# yjcH (Uncharacterized protein YjcH), Bacillus subtilis

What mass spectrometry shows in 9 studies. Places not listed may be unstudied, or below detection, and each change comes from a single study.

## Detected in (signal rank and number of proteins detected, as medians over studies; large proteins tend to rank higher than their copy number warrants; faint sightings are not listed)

pellicle biofilm; no. 560 of 2500 (1 study)
spores and germinating cells; no. 610 of 1500 (1 study)
spores; no. 680 of 1500 (2 studies, 590 to 780)
cultured cells; no. 790 of 1800 (4 studies, 700 to 890)

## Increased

75 g/L surfactin (10 min) vs untreated [Bacillus subtilis strain 168 (KM0) cells grown in mineral salt medium]: 1.6× (n=3)
3% ethanol (60 min) vs untreated [Bacillus subtilis PY79 wild-type cells]: 14× (n=3)
3% ethanol (60 min) vs untreated, in stressosome deletion strain [Bacillus subtilis PY79 cells with clean deletion of rsbRA-rsbS and all other stressosome components]: 12× (n=3)
3% ethanol (60 min) vs untreated, in rsbRA/rsbS stop-codon strain [Bacillus subtilis PY79 cells with stop codons in rsbRA and rsbS and deletion of other stressosome components]: 11× (n=3)
30 min at 54 °C vs before heat shock, wild type [Bacillus subtilis cultures grown in LB medium at 37 °C]: 2.6× (n=3)
60 min at 54 °C vs before heat shock, wild type [Bacillus subtilis cultures grown in LB medium at 37 °C]: 2.9× (n=3)
30 min at 54 °C vs before heat shock, ymcA deletion [Bacillus subtilis cultures grown in LB medium at 37 °C]: 2.9× (n=3)
60 min at 54 °C vs before heat shock, ymcA deletion [Bacillus subtilis cultures grown in LB medium at 37 °C]: 3.4× (n=3)
transition phase vs late exponential phase, wild type [Bacillus subtilis 168 cells grown in LB]: 2.9× (n=4)
transition phase vs late exponential phase, ymcA deletion [Bacillus subtilis 168 cells grown in LB]: 2.4× (n=4)
transition phase vs late exponential phase, (p)ppGpp0 mutant [Bacillus subtilis 168 cells grown in LB]: 1.6× (n=4)
20 h vs 8 h of biofilm growth [pellicle biofilm of Bacillus subtilis NCIB 3610]: 1.6× (n=3)
32 h vs 8 h of biofilm growth [pellicle biofilm of Bacillus subtilis NCIB 3610]: 1.7× (n=3)

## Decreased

ymcA deletion vs wild type, late exponential phase [Bacillus subtilis 168 cells grown in LB]: 1.9× (n=4)